**Proteins in leaf petioles of healthy field-grown Gamay grapevines (Vitis vinifera) (rows 1–244 of 3914)**

Petioles, the stalks that attach the leaf blade to the shoot, were collected from mature leaves of field-grown Gamay grapevines that tested negative for Grapevine red blotch virus. Petioles from each plant were pooled, and proteins were extracted by phenol extraction to cope with this recalcitrant, partly woody tissue. These vines carried Grapevine rupestris stem pitting-associated virus, which is usually symptomless.

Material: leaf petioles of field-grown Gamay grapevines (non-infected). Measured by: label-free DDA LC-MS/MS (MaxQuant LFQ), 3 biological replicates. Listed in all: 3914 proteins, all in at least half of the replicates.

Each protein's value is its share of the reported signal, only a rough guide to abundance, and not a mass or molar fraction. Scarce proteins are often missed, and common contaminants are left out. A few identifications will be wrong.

Polyphenol oxidase (P93622): 26000 ppm; Abscisic stress-ripening protein 2 (GASR): 22000 ppm; 33 kDa subunit of oxygen evolving system of photosystem II (VITISV_027630): 18000 ppm; Glyceraldehyde-3-phosphate dehydrogenase (VIT_17s0000g10430): 17000 ppm; 23 kDa subunit of oxygen evolving system of photosystem II (psbP1): 17000 ppm; ATP synthase subunit beta (VIT_17s0000g02900): 13000 ppm; Non-specific lipid-transfer protein (VIT_08s0058g01230): 13000 ppm; Uncharacterized protein (act1): 11000 ppm; ATP synthase subunit alpha, chloroplastic (atpA): 8600 ppm; Nucleoside diphosphate kinase (VIT_15s0021g01330): 8000 ppm; Cyclase-like protein 2 (VIT_03s0180g00070): 7000 ppm; Plastocyanin (VIT_18s0001g00760): 6900 ppm; Ribulose bisphosphate carboxylase large chain (rbcL): 6800 ppm.
ATP synthase subunit beta, chloroplastic (atpB): 6700 ppm; 16 kDa subunit of oxygen evolving system of photosystem II (VIT_00s0904g00010): 6500 ppm; Peptidyl-prolyl cis-trans isomerase (VIT_18s0001g14400): 6100 ppm; Fructose-bisphosphate aldolase (VIT_08s0007g03830): 6100 ppm; Phosphoglycerate kinase (VIT_19s0085g00370): 5900 ppm; phosphopyruvate hydratase (VIT_08s0007g03960): 5800 ppm; Photosystem II CP47 reaction center protein (psbB): 5700 ppm; Photosystem II CP43 reaction center protein (psbC): 5600 ppm; Thaumatin-like protein (VIT_02s0025g04270): 5600 ppm; Pathogenesis-related protein 10 (PR10.2): 5600 ppm; L-ascorbate peroxidase (VIT_06s0004g03550): 5200 ppm; Superoxide dismutase (CSD1): 5200 ppm; DUF642 domain-containing protein (VIT_04s0008g05010): 5200 ppm.
Aspartic proteinase A1 (VIT_10s0116g01210): 4900 ppm; Peptidase A1 domain-containing protein (VITISV_043237): 4800 ppm; CBS domain-containing protein (VIT_06s0004g08460): 4800 ppm; Protein disulfide-isomerase (VIT_18s0001g02510): 4800 ppm; Phosphoglycerate kinase (VIT_19s0085g00380): 4800 ppm; Superoxide dismutase [Cu-Zn], chloroplastic (SODCP): 4700 ppm; Large ribosomal subunit protein uL4 C-terminal domain-containing protein (VIT_08s0040g03200): 4700 ppm; Catalase (VIT_04s0044g00020): 4700 ppm; RRM domain-containing protein (VIT_03s0063g02610): 4700 ppm; Histone H4 (VIT_06s0004g03890): 4400 ppm; Remorin (VIT_16s0050g00080): 4300 ppm; S-adenosylmethionine synthase 5 (METK5): 4200 ppm; Putative aquaporin (PIP1): 3800 ppm.
Nodulin-related protein 1 (VITISV_009130): 3600 ppm; Bet v I/Major latex protein domain-containing protein (VIT_01s0011g05180): 3600 ppm; NmrA-like domain-containing protein (VIT_03s0038g04670): 3600 ppm; Ribulose bisphosphate carboxylase/oxygenase activase, chloroplastic (VIT_06s0004g05180): 3600 ppm; protein disulfide-isomerase (VITISV_038267): 3500 ppm; Glutamine synthetase cytosolic isozyme 1 (GS1-1): 3300 ppm; Chlorophyll a-b binding protein, chloroplastic (VIT_12s0028g00320): 3200 ppm; ADP/ATP translocase (VIT_13s0064g01050): 3200 ppm; ATP synthase subunit alpha (atp1): 3200 ppm; Heat shock cognate 70 kDa protein (VIT_13s0019g01430): 3200 ppm; Ribulose bisphosphate carboxylase small chain (VIT_17s0000g03690): 3100 ppm; Pectin acetylesterase (VIT_02s0087g00400): 3000 ppm; Putative 2-3 biphosphoglycerate independant phosphoglycerate mutase (40N03_140): 3000 ppm.
Proteasome subunit alpha type (VIT_01s0011g01960): 3000 ppm; Peroxidase (VIT_12s0059g02420): 3000 ppm; ATP synthase subunit d, mitochondrial (VIT_13s0019g03860): 3000 ppm; HMA domain-containing protein (VIT_13s0074g00770): 2900 ppm; thioredoxin-dependent peroxiredoxin (VIT_08s0007g02490): 2900 ppm; PLAT domain-containing protein (VIT_00s0304g00070): 2900 ppm; Malate dehydrogenase (VIT_10s0003g01000): 2900 ppm; Uncharacterized protein (VIT_18s0001g09990): 2800 ppm; Thiol protease aleurain-like (VIT_11s0016g01070): 2800 ppm; Basic blue protein (VIT_12s0034g01140): 2800 ppm; Chlorophyll a-b binding protein, chloroplastic (VITISV_010727): 2800 ppm; Glyceraldehyde-3-phosphate dehydrogenase (VIT_14s0068g00680): 2800 ppm; Protein SIEVE ELEMENT OCCLUSION B (VIT_14s0066g00050): 2800 ppm.
Uncharacterized protein, chloroplastic (VIT_08s0007g00530): 2700 ppm; Bet v I/Major latex protein domain-containing protein (VIT_01s0011g05190): 2700 ppm; Elongation factor 1-beta 1 (VIT_06s0009g02410): 2700 ppm; Elongation factor 1-alpha (VIT_06s0004g03240): 2600 ppm; ADP-ribosylation factor 2 (VIT_14s0060g00690): 2600 ppm; Nascent polypeptide-associated complex subunit beta (VIT_17s0053g00620): 2600 ppm; ATP synthase 24 kDa subunit, mitochondrial (VIT_07s0031g01740): 2500 ppm; Vacuolar proton pump subunit B (VIT_03s0038g02760): 2500 ppm; Peroxiredoxin (Prx): 2500 ppm; DNA damage-repair/toleration protein DRT100 (VIT_06s0004g01750): 2400 ppm; 60S ribosomal protein L28-2 (VIT_09s0002g02560): 2400 ppm; 40S ribosomal protein S8 (VIT_19s0090g01570): 2400 ppm; Translation elongation factor EF1B beta/delta subunit guanine nucleotide exchange domain-containing protein (VIT_17s0000g01540): 2400 ppm.
Glycine cleavage system H protein (VITISV_038357): 2300 ppm; 20 kDa chaperonin, chloroplastic (VIT_17s0000g03620): 2300 ppm; Photosystem II protein D1 (psbA): 2300 ppm; Malate dehydrogenase (VIT_07s0005g03360): 2300 ppm; Chlorophyll a-b binding protein, chloroplastic (VITISV_023565): 2200 ppm; mitochondrial processing peptidase (VIT_14s0108g01650): 2100 ppm; Alcohol dehydrogenase (GV-ADH1): 2100 ppm; 14-3-3-like protein (VIT_18s0001g06330): 2100 ppm; 60S ribosomal protein L13 (VIT_13s0047g01160): 2100 ppm; Complex III subunit II (VIT_11s0016g02870): 2100 ppm; Photosystem I reaction center subunit III (VITISV_039382): 2000 ppm; 40S ribosomal protein S7 (VITISV_000603): 2000 ppm; 60S acidic ribosomal protein P2B (VITISV_003816): 2000 ppm.
Photosystem II 22 kDa protein, chloroplastic (VIT_18s0001g02740): 2000 ppm; Stromal 70 kDa heat shock-related protein, chloroplastic (VIT_17s0000g03310): 2000 ppm; RuBisCO large subunit-binding protein subunit alpha, chloroplastic (VIT_06s0061g00270): 1900 ppm; NAD(P)H dehydrogenase (quinone) (Qor): 1900 ppm; Photosystem I reaction center subunit II, chloroplastic (VIT_05s0020g03180): 1900 ppm; Triosephosphate isomerase, cytosolic (VITISV_041523): 1900 ppm; Superoxide dismutase (SOD): 1900 ppm; Histone H2A (VIT_14s0060g02360): 1900 ppm; 5-methyltetrahydropteroyltriglutamate--homocysteine S-methyltransferase (VIT_08s0056g01570): 1900 ppm; Bifunctional inhibitor/plant lipid transfer protein/seed storage helical domain-containing protein (VIT_13s0019g02690): 1900 ppm; Large ribosomal subunit protein uL23 N-terminal domain-containing protein (VIT_13s0019g00250): 1800 ppm; Tyrosinase copper-binding domain-containing protein (VIT_10s0116g00560): 1800 ppm; Temperature-induced lipocalin (TIL): 1800 ppm.
Photosystem II D2 protein (psbD): 1800 ppm; Water stress and hypersensitive response domain-containing protein (VITISV_042205): 1800 ppm; 60S ribosomal protein L7-4 (VIT_11s0052g00290): 1800 ppm; 33 kDa subunit of oxygen evolving system of photosystem II (VIT_18s0001g11710): 1700 ppm; Uncharacterized protein (VIT_12s0134g00060): 1700 ppm; Histone H2B (VIT_06s0004g04300): 1700 ppm; Adenosylhomocysteinase (VIT_05s0029g00330): 1600 ppm; Photosystem I reaction center subunit IV B, chloroplastic (VIT_07s0005g04920): 1600 ppm; Fructose-bisphosphate aldolase (VIT_03s0038g00670): 1600 ppm; NmrA-like domain-containing protein (VIT_18s0001g12690): 1600 ppm; Mitochondrial outer membrane protein porin 2 (VIT_07s0129g00170): 1600 ppm; RNA helicase (VIT_11s0016g01920): 1600 ppm; Chlorophyll a-b binding protein, chloroplastic (VIT_15s0024g00040): 1600 ppm.
14-3-3 domain-containing protein (VIT_07s0191g00090): 1600 ppm; Luminal-binding protein 5 (VIT_02s0025g02140): 1600 ppm; Dienelactone hydrolase domain-containing protein (VITISV_041925): 1600 ppm; UTP--glucose-1-phosphate uridylyltransferase (VIT_04s0044g00710): 1600 ppm; Beta-fructofuranosidase (VIT_16s0022g00670): 1600 ppm; Uncharacterized protein (VIT_19s0015g01090): 1600 ppm; Dihydrolipoyl dehydrogenase (VIT_05s0020g00380): 1500 ppm; Xyloglucan endotransglucosylase/hydrolase (VITISV_037683): 1500 ppm; Plastid lipid-associated protein/fibrillin conserved domain-containing protein (VITISV_012048): 1500 ppm; phosphoglucomutase (alpha-D-glucose-1,6-bisphosphate-dependent) (VIT_01s0011g05370): 1500 ppm; Band 7 domain-containing protein (VIT_01s0026g01640): 1500 ppm; Peroxidase 4 (GSVIVT00023967001): 1500 ppm; Small ribosomal subunit protein eS1y (GSVIVT00031140001): 1500 ppm.
KOW domain-containing protein (VITISV_001956): 1500 ppm; 60S ribosomal protein L12 (VIT_08s0040g01870): 1500 ppm; Cytochrome b5 heme-binding domain-containing protein (VIT_16s0100g01280): 1500 ppm; Chlorophyll a-b binding protein, chloroplastic (VIT_12s0057g00630): 1500 ppm; Phospho-N-acetylmuramoyl-pentapeptide-transferase-like (VIT_10s0003g03180): 1500 ppm; Glyceraldehyde-3-phosphate dehydrogenase (VIT_18s0122g00960): 1400 ppm; Small ribosomal subunit protein uS10 domain-containing protein (VIT_16s0022g01460): 1400 ppm; Annexin (VIT_18s0001g05530): 1400 ppm; Chlorophyll a-b binding protein, chloroplastic (VIT_10s0003g02890): 1400 ppm; 40S ribosomal protein S4 (VIT_08s0058g00390): 1400 ppm; Photosystem II 10 kDa polypeptide, chloroplastic (VIT_19s0027g00200): 1400 ppm; Subtilisin-like protease SBT1.4 (VIT_09s0002g01040): 1400 ppm; Proteasome subunit beta type (VIT_11s0065g00320): 1400 ppm.
Pectinesterase (VIT_09s0002g00320): 1400 ppm; Elongation factor Tu (VIT_17s0000g09370): 1300 ppm; Peptidylprolyl isomerase (VIT_00s0260g00060): 1300 ppm; Uncharacterized protein (VIT_09s0002g01620): 1300 ppm; Thylakoid lumenal 29 kDa protein, chloroplastic (VIT_18s0001g06370): 1300 ppm; Peptidase A1 domain-containing protein (VIT_00s1206g00010): 1300 ppm; Uncharacterized protein (VIT_14s0108g00460): 1300 ppm; NAD-dependent epimerase/dehydratase domain-containing protein (VIT_14s0030g02180): 1300 ppm; Metacaspase-5 (VIT_19s0085g01030): 1300 ppm; Glutamine synthetase (VIT_01s0011g02200): 1200 ppm; Remorin (VIT_15s0046g03180): 1200 ppm; Band 7 domain-containing protein (VIT_17s0000g05680): 1200 ppm; Pectinesterase (VIT_05s0062g01160): 1200 ppm.
4-hydroxy-4-methyl-2-oxoglutarate aldolase (VITISV_009897): 1200 ppm; 30S ribosomal protein S3, chloroplastic (VIT_09s0002g01460): 1200 ppm; Protein SIEVE ELEMENT OCCLUSION B (VIT_14s0066g00120): 1200 ppm; Peroxidase (VIT_18s0001g06840): 1200 ppm; Uncharacterized protein (VITISV_027093): 1200 ppm; Plasma membrane-associated cation-binding protein 1 (VIT_01s0011g00560): 1200 ppm; Protein RALF-like 33 (VIT_14s0060g02150): 1200 ppm; RuBisCO large subunit-binding protein subunit beta, chloroplastic (VIT_06s0004g00240): 1200 ppm; Peptidyl-prolyl cis-trans isomerase (VIT_06s0004g06610): 1200 ppm; Large ribosomal subunit protein uL4 C-terminal domain-containing protein (VIT_06s0004g00360): 1200 ppm; 60S ribosomal protein L35a-1 (VIT_08s0007g01670): 1200 ppm; glucan endo-1,3-beta-D-glucosidase (g1): 1200 ppm; GTP-binding nuclear protein (VIT_09s0002g05940): 1200 ppm.
TCTP domain-containing protein (VIT_05s0020g01170): 1100 ppm; 60S ribosomal protein L37a (VIT_02s0012g00100): 1100 ppm; Proteasome subunit beta type (VIT_01s0010g02900): 1100 ppm; ATP synthase subunit O, mitochondrial (VIT_13s0064g00970): 1100 ppm; Tubulin beta chain (VIT_06s0009g02020): 1100 ppm; Ribosomal protein eL8/eL30/eS12/Gadd45 domain-containing protein (VIT_07s0031g01230): 1100 ppm; Cytochrome f (petA): 1100 ppm; C2 domain-containing protein (VIT_16s0050g00850): 1100 ppm; Peroxidase (VIT_07s0130g00220): 1100 ppm; Cytochrome c oxidase subunit 6b-1 (VIT_13s0067g03810): 1100 ppm; 14-3-3 domain-containing protein (VIT_10s0003g01240): 1100 ppm; Fibronectin type III-like domain-containing protein (VIT_18s0001g05180): 1100 ppm; Cysteine synthase (VITISV_033255): 1100 ppm.
Tetraspanin-8 (VIT_11s0037g01130): 1100 ppm; Cyanate hydratase (CYN): 1100 ppm; Peroxiredoxin Q (VIT_11s0016g00560): 1100 ppm; Uncharacterized protein (adk): 1100 ppm; NAD(P)-binding domain-containing protein (VIT_06s0004g05230): 1100 ppm; Protein SIEVE ELEMENT OCCLUSION B (VIT_14s0066g00060): 1100 ppm; 60S acidic ribosomal protein P3 (VITISV_010073): 1100 ppm; Glutaredoxin domain-containing protein (VIT_11s0052g00500): 1000 ppm; Putative photosystem I reaction center subunit N (PsaN): 1000 ppm; Phospholipase D (VIT_09s0002g06760): 1000 ppm; Cytochrome c oxidase subunit 6b-1 (VIT_13s0067g03800): 1000 ppm; 40S ribosomal protein S19-3 (VIT_17s0000g06980): 1000 ppm; 40S ribosomal protein S17 (VIT_13s0073g00120): 1000 ppm.
S-adenosylmethionine synthase 4 (METK4): 1000 ppm; Monodehydroascorbate reductase (A5JPK7): 1000 ppm; ATP citrate synthase (VIT_05s0077g00950): 1000 ppm; Uncharacterized protein (VITISV_037578): 1000 ppm; Polyphenol oxidase (PPO): 1000 ppm; 40S ribosomal protein S24 (VIT_14s0030g01620): 1000 ppm; X8 domain-containing protein (VIT_17s0000g07260): 1000 ppm; Tubulin alpha chain (VIT_18s0001g08250): 1000 ppm; V-type proton ATPase catalytic subunit A (VIT_09s0054g00890): 1000 ppm; phosphopyruvate hydratase (VIT_16s0022g01770): 1000 ppm; Large ribosomal subunit protein uL15/eL18 domain-containing protein (VIT_14s0060g01930): 990 ppm; Reticulon-like protein (VIT_15s0046g01760): 990 ppm; Ras-related protein RIC2 (VITISV_035368): 980 ppm.
Mitochondrial outer membrane protein porin of 34 kDa (VIT_14s0108g00010): 980 ppm; 60S acidic ribosomal protein P0 (VITISV_003812): 980 ppm; transketolase (VIT_16s0022g01440): 980 ppm; F-ATPase gamma subunit (VIT_10s0116g01740): 980 ppm; 40S ribosomal protein S15a (VITISV_007037): 980 ppm; UBC core domain-containing protein (VIT_08s0007g02580): 980 ppm; Aldehyde dehydrogenase ALDH2B4_V2 (VIT_17s0000g08070): 980 ppm; Heat shock 70 kDa protein, mitochondrial (VIT_03s0097g00530): 980 ppm; Small ribosomal subunit protein uS15 N-terminal domain-containing protein (VIT_15s0048g00670): 970 ppm; ATP synthase subunit gamma (VIT_17s0000g07300): 970 ppm; Glutaredoxin (VIT_14s0066g00960): 950 ppm; Adenosine kinase (VIT_13s0019g04480): 950 ppm; Uncharacterized protein (VIT_02s0025g03190): 950 ppm.
Small ribosomal subunit protein uS5 (VIT_08s0007g08370): 950 ppm; Pectin acetylesterase (VIT_14s0060g00230): 950 ppm; Caffeic acid 3-O-methyltransferase (VIT_16s0098g00850): 940 ppm; Mitochondrial outer membrane protein porin of 36 kDa (VIT_01s0026g01650): 940 ppm; 60S ribosomal protein L32-1 (VIT_10s0003g02650): 940 ppm; 60S ribosomal protein L21-1 (VIT_08s0007g06890): 940 ppm; Thaumatin-like protein (VIT_18s0001g03570): 930 ppm; Succinate--CoA ligase (VIT_07s0005g03790): 920 ppm; Monocopper oxidase-like protein SKU5 (VIT_02s0154g00080): 920 ppm; 60S ribosomal protein L3 (VITISV_039858): 920 ppm; Alpha-mannosidase (VIT_17s0000g00290): 920 ppm; Histone H2A (VIT_19s0014g05020): 910 ppm; Fructose-bisphosphate aldolase (VIT_01s0011g04350): 910 ppm.
Small ribosomal subunit protein uS7 domain-containing protein (VIT_08s0007g07220): 910 ppm; Phosphoribulokinase (VIT_02s0109g00080): 910 ppm; Glutamate dehydrogenase (VIT_08s0007g07400): 910 ppm; Aquaporin (PIP2-1): 910 ppm; Proteasome subunit alpha type (VIT_09s0002g00980): 900 ppm; Serine hydroxymethyltransferase (VIT_00s0211g00120): 900 ppm; Carbonic anhydrase (VIT_14s0066g01210): 900 ppm; Prohibitin (VITISV_005691): 890 ppm; Pyruvate dehydrogenase E1 component subunit beta (VIT_01s0146g00310): 880 ppm; Nascent polypeptide-associated complex subunit alpha-like protein (VIT_13s0067g00710): 880 ppm.

Unlike leaf blades, petioles are not dominated by RuBisCO. Polyphenol oxidase and an abscisic stress-ripening protein rank highest, alongside defence-related proteins (thaumatin-like protein, PR-10, aspartic proteases) and antioxidant enzymes (ascorbate peroxidase, superoxide dismutases, catalase). A lipid-transfer protein, an aquaporin and remorin also rank highly.